LOC103644298 Elongation factor 2 in Zea mays

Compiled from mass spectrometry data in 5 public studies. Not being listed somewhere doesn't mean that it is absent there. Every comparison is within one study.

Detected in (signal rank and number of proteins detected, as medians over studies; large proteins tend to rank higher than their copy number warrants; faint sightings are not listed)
root: no. 53 of 1000 (2 studies, 43 to 63)
embryo: no. 77 of 1700 (1 study)
callus: no. 200 of 1400 (1 study)
leaf: no. 450 of 1500 (3 studies, 51 to 980)

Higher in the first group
PEG osmotic stress vs control in sensitive line — leaves of popcorn maize seedlings of the osmotic-sensitive inbred line 1877-3 — 2.4× (n=3)

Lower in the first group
callus induced from immature embryo (one month) vs immature embryo — callus induced in culture from immature zygotic embryos of maize Tuxpeño VS-535 vs immature zygotic embryos of maize Tuxpeño VS-535 — 1.8× (n=3)
callus induced from mature embryo (one month) vs mature embryo — callus induced in culture from mature zygotic embryos of maize Tuxpeño VS-535 vs mature zygotic embryos of maize Tuxpeño VS-535 — 1.6× (n=3)

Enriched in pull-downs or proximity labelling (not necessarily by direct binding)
BAM1D-TurboID pull-down vs non-transgenic pull-down — streptavidin pull-downs from shoot apices of maize plants treated with biotin vs streptavidin pull-downs from shoot apices of maize non-transgenic plants treated with biotin — quantified only in BAM1D-Turbo (n=3)